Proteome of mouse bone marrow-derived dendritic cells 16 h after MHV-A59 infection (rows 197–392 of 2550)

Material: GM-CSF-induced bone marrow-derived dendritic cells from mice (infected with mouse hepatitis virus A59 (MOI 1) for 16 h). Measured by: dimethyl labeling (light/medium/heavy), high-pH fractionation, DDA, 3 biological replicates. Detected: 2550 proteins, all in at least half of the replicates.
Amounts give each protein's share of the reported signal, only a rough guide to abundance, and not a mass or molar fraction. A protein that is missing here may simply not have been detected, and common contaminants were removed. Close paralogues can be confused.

Rank	Gene	Accession	Protein name	Amount (%)
197	Rps25	P62852	Small ribosomal subunit protein eS25	0.1
198	Cyb5a	P56395	Cytochrome b5	0.1
199	Vat1	Q62465	Synaptic vesicle membrane protein VAT-1 homolog	0.1
200	Fasn	P19096	Fatty acid synthase	0.1
201	Bcap31	Q61335	B-cell receptor-associated protein 31	0.1
202	Tubb4b/Tubb4a	P68372	Tubulin beta-4B chain	0.1
203	Mvp	Q9EQK5	Major vault protein	0.099
204	Hnrnpa3	Q8BG05	Heterogeneous nuclear ribonucleoprotein A3	0.097
205	Rpsa	P14206	Small ribosomal subunit protein uS2	0.096
206	Phb2	O35129	Prohibitin-2	0.096
207	Rnh1	Q91VI7	Ribonuclease inhibitor	0.096
208	Man2b1	O09159	Lysosomal alpha-mannosidase	0.095
209	Ran/Rasl2-9	P62827	GTP-binding nuclear protein Ran	0.095
210	Ptpn6	P29351	Tyrosine-protein phosphatase non-receptor type 6	0.094
211	Sgpl1	Q8R0X7	Sphingosine-1-phosphate lyase 1	0.094
212	Tmed10	Q9D1D4	Transmembrane emp24 domain-containing protein 10	0.094
213	Sdha	Q8K2B3	Succinate dehydrogenase [ubiquinone] flavoprotein subunit, mitochondrial	0.094
214	Rps9	Q6ZWN5	Small ribosomal subunit protein uS4	0.094
215	Immt	Q8CAQ8	MICOS complex subunit Mic60	0.093
216	Esd	Q9R0P3	S-formylglutathione hydrolase	0.091
217	Rab11b	P46638	Ras-related protein Rab-11B	0.091
218	Rps11	P62281	Small ribosomal subunit protein uS17	0.09
219	Cct8	P42932	T-complex protein 1 subunit theta	0.09
220	Ddx5	Q61656	Probable ATP-dependent RNA helicase DDX5	0.09
221	Capza2	P47754	F-actin-capping protein subunit alpha-2	0.09
222	Uqcrc1	Q9CZ13	Cytochrome b-c1 complex subunit 1, mitochondrial	0.089
223	Eif5a/Eif5a2	P63242	Eukaryotic translation initiation factor 5A-1	0.089
224	Ezr	P26040	Ezrin	0.089
225	Rps13	P62301	Small ribosomal subunit protein uS15	0.088
226	Cd9	P40240	CD9 antigen	0.087
227	Pnp	P23492	Purine nucleoside phosphorylase	0.087
228	Tgm2	P21981	Protein-glutamine gamma-glutamyltransferase 2	0.086
229	Coro1c	Q9WUM4	Coronin-1C	0.086
230	Tpt1	P63028	Translationally-controlled tumor protein	0.085
231	H1-4	P43274	Histone H1.4	0.085
232	Basp1	Q91XV3	Brain acid soluble protein 1	0.084
233	Eef1g	Q9D8N0	Elongation factor 1-gamma	0.084
234	Scpep1	Q920A5	Retinoid-inducible serine carboxypeptidase	0.083
235	Rpl30	P62889	Large ribosomal subunit protein eL30	0.082
236	Rpl18	P35980	Large ribosomal subunit protein eL18	0.082
237	Acsl1	P41216	Long-chain-fatty-acid--CoA ligase 1	0.082
238	Cd74	P04441	H-2 class II histocompatibility antigen gamma chain	0.082
239	Rpl13a	P19253	Large ribosomal subunit protein uL13	0.081
240	Hk1	P17710	Hexokinase-1	0.081
241	Etfb	Q9DCW4	Electron transfer flavoprotein subunit beta	0.079
242	Rac1	P63001	Ras-related C3 botulinum toxin substrate 1	0.079
243	Rab14	Q91V41	Ras-related protein Rab-14	0.079
244	Hsd17b4	P51660	Peroxisomal multifunctional enzyme type 2	0.078
245	Rps3	P62908	Small ribosomal subunit protein uS3	0.078
246	Oat	P29758	Ornithine aminotransferase, mitochondrial	0.078
247	Acly	Q91V92	ATP-citrate synthase	0.077
248	Cct3	P80318	T-complex protein 1 subunit gamma	0.077
249	Ogdh	Q60597	2-oxoglutarate dehydrogenase complex component E1	0.076
250	Cct7	P80313	T-complex protein 1 subunit eta	0.076
251	Cct2	P80314	T-complex protein 1 subunit beta	0.076
252	Ywhag	P61982	14-3-3 protein gamma	0.076
253	Rpl19	P84099	Large ribosomal subunit protein eL19	0.076
254	Hnrnpk	P61979	Heterogeneous nuclear ribonucleoprotein K	0.075
255	Npm1	Q61937	Nucleophosmin	0.075
256	Arhgdia	Q99PT1	Rho GDP-dissociation inhibitor 1	0.075
257	Sod1	P08228	Superoxide dismutase [Cu-Zn]	0.075
258	Ganab	Q8BHN3	Neutral alpha-glucosidase AB	0.074
259	Acadm	P45952	Medium-chain specific acyl-CoA dehydrogenase, mitochondrial	0.074
260	Prkcsh	O08795	Glucosidase 2 subunit beta	0.074
261	Snx5	Q9D8U8	Sorting nexin-5	0.074
262	Ncl	P09405	Nucleolin	0.073
263	Hspa4	Q61316	Heat shock 70 kDa protein 4	0.073
264	Acadl	P51174	Long-chain specific acyl-CoA dehydrogenase, mitochondrial	0.073
265	Sfpq	Q8VIJ6	Splicing factor, proline- and glutamine-rich	0.073
266	Rpl26	P61255	Large ribosomal subunit protein uL24	0.073
267	Arpc5	Q9CPW4	Actin-related protein 2/3 complex subunit 5	0.072
268	Lmnb1	P14733	Lamin-B1	0.071
269	Pfkp	Q9WUA3	ATP-dependent 6-phosphofructokinase, platelet type	0.071
270	Gns	Q8BFR4	N-acetylglucosamine-6-sulfatase	0.071
271	Copa	Q8CIE6	Coatomer subunit alpha	0.071
272	Rplp0	P14869	Large ribosomal subunit protein uL10	0.07
273	Atp6v0d1	P51863	V-type proton ATPase subunit d 1	0.07
274	Rpl27	P61358	Large ribosomal subunit protein eL27	0.07
275	Tpm4	Q6IRU2	Tropomyosin alpha-4 chain	0.07
276	Snx2	Q9CWK8	Sorting nexin-2	0.07
277	Rplp2	P99027	Large ribosomal subunit protein P2	0.07
278	Rap1b	Q99JI6	Ras-related protein Rap-1b	0.069
279	Idh3a	Q9D6R2	Isocitrate dehydrogenase [NAD] subunit alpha, mitochondrial	0.069
280	Hsd17b12	O70503	Very-long-chain 3-oxoacyl-CoA reductase	0.069
281	Rpl23a	P62751	Large ribosomal subunit protein uL23	0.069
282	Clic1	Q9Z1Q5	Chloride intracellular channel protein 1	0.069
283	Rpl28	P41105	Large ribosomal subunit protein eL28	0.068
284	Cct4	P80315	T-complex protein 1 subunit delta	0.067
285	Acox3	Q9EPL9	Peroxisomal acyl-coenzyme A oxidase 3	0.066
286	Dlst	Q9D2G2	Dihydrolipoyllysine-residue succinyltransferase component of 2-oxoglutarate dehydrogenase complex, mitochondrial	0.066
287	Psme1	P97371	Proteasome activator complex subunit 1	0.066
288	Rps14	P62264	Small ribosomal subunit protein uS11	0.065
289	Hadhb	Q99JY0	Trifunctional enzyme subunit beta, mitochondrial	0.065
290	Atp6v1c1	Q9Z1G3	V-type proton ATPase subunit C 1	0.065
291	Uggt1	Q6P5E4	UDP-glucose:glycoprotein glucosyltransferase 1	0.065
292	Pdhb	Q9D051	Pyruvate dehydrogenase E1 component subunit beta, mitochondrial	0.064
293	Hnrnpu	Q8VEK3	Heterogeneous nuclear ribonucleoprotein U	0.064
294	Anxa3	O35639	Annexin A3	0.064
295	Rab6a/Rab6b	P35279	Ras-related protein Rab-6A	0.063
296	Atp2a2	O55143	Sarcoplasmic/endoplasmic reticulum calcium ATPase 2	0.063
297	Tmsb4x	P20065	Thymosin beta-4	0.063
298	Cyb5r3	Q9DCN2	NADH-cytochrome b5 reductase 3	0.063
299	S100a9	P31725	Protein S100-A9	0.062
300	Lta4h	P24527	Leukotriene A-4 hydrolase	0.062
301	Rps17	P63276	Small ribosomal subunit protein eS17	0.062
302	Cct6a	P80317	T-complex protein 1 subunit zeta	0.062
303	Atp6v0a1	Q9Z1G4	V-type proton ATPase 116 kDa subunit a 1	0.061
304	Slc3a2	P10852	Amino acid transporter heavy chain SLC3A2	0.061
305	Lgals3bp	Q07797	Galectin-3-binding protein	0.061
306	Arf1/Arf3	P84078	ADP-ribosylation factor 1	0.061
307	Arpc4	P59999	Actin-related protein 2/3 complex subunit 4	0.06
308	Ddost	O54734	Dolichyl-diphosphooligosaccharide--protein glycosyltransferase 48 kDa subunit	0.06
309	Samhd1	Q60710	Deoxynucleoside triphosphate triphosphohydrolase SAMHD1	0.06
310	Arpc3	Q9JM76	Actin-related protein 2/3 complex subunit 3	0.06
311	Ywhae	P62259	14-3-3 protein epsilon	0.06
312	H2ac20/Hist2h2aa1	Q64523	Histone H2A type 2-C	0.06
313	Ptprc	P06800	Receptor-type tyrosine-protein phosphatase C	0.06
314	Tufm	Q8BFR5	Elongation factor Tu, mitochondrial	0.059
315	Prep	Q9QUR6	Prolyl endopeptidase	0.059
316	Stt3a	P46978	Dolichyl-diphosphooligosaccharide--protein glycosyltransferase subunit STT3A	0.058
317	Blvrb	Q923D2	Flavin reductase (NADPH)	0.058
318	Rpl12	P35979	Large ribosomal subunit protein uL11	0.058
319	Rps23	P62267	Small ribosomal subunit protein uS12	0.058
320	Rps20	P60867	Small ribosomal subunit protein uS10	0.058
321	Pabpc1	P29341	Polyadenylate-binding protein 1	0.058
322	Cox6b1	P56391	Cytochrome c oxidase subunit 6B1	0.058
323	Psma1	Q9R1P4	Proteasome subunit alpha type-1	0.057
324	Psme2	P97372	Proteasome activator complex subunit 2	0.057
325	Chil3	O35744	Chitinase-like protein 3	0.055
326	Aldh9a1	Q9JLJ2	4-trimethylaminobutyraldehyde dehydrogenase	0.055
327	Rpl31	P62900	Large ribosomal subunit protein eL31	0.055
328	Gpd2	Q64521	Glycerol-3-phosphate dehydrogenase, mitochondrial	0.055
329	Lrpprc	Q6PB66	Leucine-rich PPR motif-containing protein, mitochondrial	0.055
330	Pld4	Q8BG07	5'-3' exonuclease PLD4	0.054
331	Idh2	P54071	Isocitrate dehydrogenase [NADP], mitochondrial	0.054
332	Prdx6	O08709	Peroxiredoxin-6	0.054
333	Gbp2	Q9Z0E6	Guanylate-binding protein 2	0.054
334	Rpl17	Q9CPR4	Large ribosomal subunit protein uL22	0.053
335	Rps5	P97461	Small ribosomal subunit protein uS7	0.053
336	Slc25a1	Q8JZU2	Tricarboxylate transport protein, mitochondrial	0.053
337	Ctsc	P97821	Dipeptidyl peptidase 1	0.053
338	Ywhah	P68510	14-3-3 protein eta	0.052
339	Txn	P10639	Thioredoxin	0.052
340	Slc25a24	Q8BMD8	Mitochondrial adenyl nucleotide antiporter SLC25A24	0.052
341	Pdha1	P35486	Pyruvate dehydrogenase E1 component subunit alpha, somatic form, mitochondrial	0.052
342	Kpnb1	P70168	Importin subunit beta-1	0.052
343	Stom	P54116	Stomatin	0.051
344	Ivd	Q9JHI5	Isovaleryl-CoA dehydrogenase, mitochondrial	0.051
345	Rpl21	O09167	Large ribosomal subunit protein eL21	0.051
346	Psma7	Q9Z2U0	Proteasome subunit alpha type-7	0.051
347	Rab5c	P35278	Ras-related protein Rab-5C	0.051
348	Rpl18a	P62717	Large ribosomal subunit protein eL20	0.051
349	Mtatp8	P03930	ATP synthase F(0) complex subunit 8	0.05
350	Dpp7	Q9ET22	Dipeptidyl peptidase 2	0.05
351	Fh	P97807	Fumarate hydratase, mitochondrial	0.05
352	Npc2	Q9Z0J0	NPC intracellular cholesterol transporter 2	0.05
353	Suclg1	Q9WUM5	Succinate--CoA ligase [ADP/GDP-forming] subunit alpha, mitochondrial	0.049
354	Rpl35	Q6ZWV7	Large ribosomal subunit protein uL29	0.049
355	Coro1b	Q9WUM3	Coronin-1B	0.049
356	H2az2/H2az1	Q3THW5	Histone H2A.V	0.049
357	Rpl24	Q8BP67	Large ribosomal subunit protein eL24	0.049
358	Scp2	P32020	Sterol carrier protein 2	0.049
359	H2-Aa	P14438	H-2 class II histocompatibility antigen, A-U alpha chain	0.049
360	Stat1	P42225	Signal transducer and activator of transcription 1	0.049
361	Rpl22	P67984	Large ribosomal subunit protein eL22	0.049
362	Nampt	Q99KQ4	Nicotinamide phosphoribosyltransferase	0.049
363	Atic	Q9CWJ9	Bifunctional purine biosynthesis protein ATIC	0.048
364	Slc25a4	P48962	ADP/ATP translocase 1	0.048
365	Pa2g4	P50580	Proliferation-associated protein 2G4	0.048
366	Ak2	Q9WTP6	Adenylate kinase 2, mitochondrial	0.048
367	Mfge8	P21956	Lactadherin	0.047
368	Atp5f1d	Q9D3D9	ATP synthase F(1) complex subunit delta, mitochondrial	0.047
369	Macroh2a1	Q9QZQ8	Core histone macro-H2A.1	0.047
370	Tcp1	P11983	T-complex protein 1 subunit alpha	0.047
371	Aifm1	Q9Z0X1	Apoptosis-inducing factor 1, mitochondrial	0.046
372	Dhrs1	Q99L04	Dehydrogenase/reductase SDR family member 1	0.046
373	Atp5pf	P97450	ATP synthase peripheral stalk subunit F6, mitochondrial	0.046
374	Tapbp	Q9R233	Tapasin	0.046
375	Rps29	P62274	Small ribosomal subunit protein uS14	0.046
376	Eef1d	P57776	Elongation factor 1-delta	0.046
377	Reep5	Q60870	Receptor expression-enhancing protein 5	0.046
378	Lrp1	Q91ZX7	Prolow-density lipoprotein receptor-related protein 1	0.046
379	Lipa	Q9Z0M5	Lysosomal acid lipase/cholesteryl ester hydrolase	0.045
380	Myo1f	P70248	Unconventional myosin-If	0.045
381	Clta	O08585	Clathrin light chain A	0.045
382	Rab8a	P55258	Ras-related protein Rab-8A	0.045
383	Soat1	Q61263	Sterol O-acyltransferase 1	0.045
384	Ckap4	Q8BMK4	Cytoskeleton-associated protein 4	0.045
385	Rab2a	P53994	Ras-related protein Rab-2A	0.044
386	Hnrnpl	Q8R081	Heterogeneous nuclear ribonucleoprotein L	0.044
387	Actn1	Q7TPR4	Alpha-actinin-1	0.044
388	Ssr4	Q62186	Translocon-associated protein subunit delta	0.044
389	Gsto1	O09131	Glutathione S-transferase omega-1	0.044
390	Eif3a	P23116	Eukaryotic translation initiation factor 3 subunit A	0.043
391	Rab8b	P61028	Ras-related protein Rab-8B	0.043
392	Ctsh	P49935	Pro-cathepsin H	0.043